Title: Dnajc16 (DnaJ homolog subfamily C member 16), Mus musculus

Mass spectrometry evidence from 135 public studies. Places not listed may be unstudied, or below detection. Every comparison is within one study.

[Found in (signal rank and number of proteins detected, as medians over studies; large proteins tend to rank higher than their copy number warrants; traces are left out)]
- large intestine; rank 1500 of 7300 (1 study)
- stomach; rank 1800 of 7100 (1 study)
- small intestine; rank 1600 of 5200 (1 study)
- gonadal adipose tissue; rank 1800 of 6400 (1 study)
- MIN6 cells; rank 2100 of 8300 (1 study)
- forebrain excitatory neurons; rank 1600 of 4700 (1 study)
- primary neurons; rank 2500 of 9200 (1 study)
- MH22a cells; rank 2100 of 6300 (1 study)
- forearm bone; rank 2200 of 6400 (1 study)
- IMG microglial cells; rank 2400 of 7700 (2 studies, 1500 to 3400)
- KP-1 cells; rank 1700 of 3600 (1 study)
- colon epithelium (Mus musculus with Citrobacter rodentium); rank 2400 of 6300 (1 study)
- cardiomyocytes; rank 2300 of 5800 (2 studies, 1500 to 3200)
- thalamus; rank 3000 of 8800 (1 study)
- femur; rank 2600 of 6200 (1 study)
- leukemia stem cells; rank 2700 of 6100 (2 studies, 140 to 5300)
- retina; rank 3000 of 7300 (1 study)
- Neuro-2a cells; rank 3000 of 7200 (2 studies, 2700 to 3300)
- colon epithelial cells; rank 3000 of 7300 (2 studies, 2900 to 3200)
- heart left ventricle; rank 2500 of 5000 (1 study)
- dorsal root ganglion; rank 3200 of 7900 (3 studies, 1900 to 3600)
- granulosa cells; rank 2000 of 3200 (1 study)
- prefrontal cortex; rank 2900 of 6300 (2 studies, 2000 to 3800)
- brain endothelial cells; rank 2800 of 5500 (3 studies, 1900 to 3800)
- round spermatids; rank 3000 of 6100 (2 studies, 1800 to 4200)
- colon; rank 3600 of 8800 (1 study)
- quadriceps muscle; rank 2500 of 4000 (1 study)
- KPK cells; rank 2300 of 3700 (1 study)
- neural retina; rank 3100 of 6200 (2 studies, 2400 to 3700)
- subcutaneous adipose tissue; rank 3600 of 8700 (1 study)
- ML-1 cells; rank 3300 of 7000 (1 study)
- bone marrow-derived macrophages; rank 3500 of 7800 (3 studies, 2600 to 5400)
- kidney; rank 3500 of 7400 (3 studies, 1100 to 4200)
- spermatogonia; rank 3400 of 7300 (1 study)
- cerebral cortex; rank 3200 of 6300 (5 studies, 2600 to 4300)
- podocytes; rank 3500 of 7400 (1 study)
- hepatocytes; rank 3600 of 7700 (2 studies, 2500 to 4600)
- gastric epithelial cells; rank 2700 of 4400 (1 study)
- visceral adipose tissue; rank 3900 of 8700 (1 study)
- brain; rank 3400 of 6700 (19 studies, middle half 2900 to 3900)
- cerebellum; rank 3400 of 6600 (3 studies, 2200 to 4100)
- striatum; rank 3700 of 7800 (3 studies, 3500 to 3900)
- hippocampus; rank 3400 of 6200 (8 studies, middle half 2800 to 4000)
- spinal cord macrophages; rank 4000 of 8400 (1 study)
- lung; rank 3700 of 7000 (3 studies, 2800 to 6200)
- heart; rank 3100 of 4900 (3 studies, 2400 to 4700)
- intestinal epithelial cells; rank 3900 of 7300 (1 study)
- BV-2 cells; rank 3600 of 6200 (3 studies, 3500 to 4700)
- B16-F10 cells; rank 4000 of 7400 (1 study)
- calvaria; rank 3200 of 4600 (1 study)
- muscle stem cells; rank 3900 of 6900 (1 study)
- brown adipose tissue; rank 4200 of 7900 (1 study)
- hypothalamus; rank 4000 of 7100 (3 studies, 3600 to 4100)
- NSC-34 cells; rank 3800 of 6300 (1 study)
- spinal cord neural stem cells; rank 3500 of 5400 (1 study)
- fibroblasts; rank 3300 of 4800 (1 study)
- diaphragm; rank 3800 of 6100 (1 study)
- pelvis; rank 3900 of 6100 (1 study)
- ovary; rank 4400 of 7900 (1 study)
- embryonic fibroblasts; rank 4700 of 8900 (2 studies, 4500 to 4900)
- liver; rank 4200 of 7000 (13 studies, middle half 3100 to 4800)
- spermatocytes; rank 4200 of 7000 (1 study)
- spinal cord stem cell cultures; rank 4500 of 7700 (1 study)
- N9 microglia; rank 4100 of 6300 (1 study)
- Th2 cells; rank 4400 of 7200 (2 studies, 4100 to 4600)
- cardiac outflow tract; rank 4100 of 6200 (1 study)
- T cells; rank 4100 of 6100 (1 study)
- CD8+ T cells; rank 4700 of 7700 (1 study)
- glomeruli; rank 5300 of 9700 (1 study)
- hippocampal neurons; rank 4700 of 7300 (2 studies, 4500 to 4900)
- cultured microglia; rank 4600 of 7000 (1 study)
- embryonic stem cells; rank 4700 of 7200 (1 study)
- B cells; rank 4800 of 7500 (1 study)
- microglia; rank 4900 of 7400 (3 studies, 4000 to 6100)
- pancreatic cancer cells; rank 4800 of 7100 (1 study)
- spleen; rank 4900 of 7400 (2 studies, 4400 to 5500)
- forebrain; rank 5100 of 7600 (1 study)
- gonadal white adipocytes; rank 5200 of 7600 (1 study)
- testis; rank 5800 of 8600 (3 studies, 4800 to 7300)

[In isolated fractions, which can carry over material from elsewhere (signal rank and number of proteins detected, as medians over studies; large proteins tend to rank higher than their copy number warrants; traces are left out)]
- cerebral cortex, synaptosomes; rank 960 of 8100 (1 study)
- hippocampus, synaptosomes; rank 1000 of 8100 (1 study)
- cerebral cortex, cytosol; rank 1500 of 8200 (1 study)
- brain, membranes; rank 1100 of 3900 (1 study)
- hippocampus, cytosol; rank 2000 of 7800 (1 study)

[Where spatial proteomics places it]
- endoplasmic reticulum; cortical neurons, primary neurons
- endoplasmic reticulum and golgi apparatus; E14TG2a cells

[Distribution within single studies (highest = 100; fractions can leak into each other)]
- kidney 100, liver 51, brain 40, small intestine 35, down to lung 14
- dorsal root ganglion 100, dorsal spinal cord 76, paw skin 36
- cerebellum 100, olfactory bulb 60, hippocampus 53, tectum 50, down to septum 33

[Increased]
- primary B cells from mouse lymph nodes | activated vs naive | 4.4x (n=3)
- CD19+ B cells sorted from lymph nodes of adult C57BL/6 mice | LPS and IL-4 (24 h) vs naive | 3x (n=3)
- primary CD4+ T cells from mice transduced with an empty vector | CD3/CD28 activation for 24 h vs non-stimulated, empty vector | 1.9x (n=4)
- primary CD4+ T cells from mice transduced with an empty vector | CD3/CD28 activation for 48 h vs non-stimulated, empty vector | 2.3x (n=4)
- 46C mouse embryonic stem cells | 2i + LIF medium vs serum + LIF medium | 3.1x (n=2)
- cytoplasmic fraction of livers from 3-month-old C57BL/6 mice | hepatocyte-specific Atg7 knockout vs control | 1.6x
- cytoplasmic fraction of livers from 3-month-old C57BL/6 mice | hepatocyte Atg7 knockout with p62 S351A vs control | 2x
- mouse embryonic fibroblast (MEF) cells | osmotic stress (sucrose 450 mosm/L, 24 h) vs control medium, both Bpgm knockdown | 3.1x (n=5)
- sorted male germ cells from mouse testis | zygotene vs leptotene spermatocytes | 1.6x (n=3)
- murine T cells | hypoxia vs normoxia, wild type | 1.8x (n=4)

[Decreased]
- primary B cells from mouse lymph nodes | MYCi361 vs untreated, both activated | 1.6x (n=3)
- C2C12 mouse myotubes | T-cadherin siRNA vs control siRNA | 2x (n=4)
- decellularized extracellular matrix of colon from mice | DSS colitis day 80 vs healthy | 1.7x (n=5)
- mouse embryonic fibroblasts and early iPSC colonies during reprogramming with Yamanaka factors | day 3 vs day 0 of reprogramming, CYLD-deficient | 1.6x (n=3)
- Slc33a1 knockout KPK mouse lung cancer cells | Slc33a1 knockout with empty vector vs Slc33a1 cDNA add-back | 1.6x (n=3)
- oocytes isolated from mouse ovaries | postnatal day 5 vs day 2 | 3.7x (n=6)

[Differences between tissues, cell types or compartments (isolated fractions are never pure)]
- Mus musculus | cerebellum vs frontal cortex | 1.7x higher (n=8)
- Mus musculus | kidney vs brain | 1.6x lower (n=2)
- Mus musculus | liver vs brain | 1.3x lower (n=2)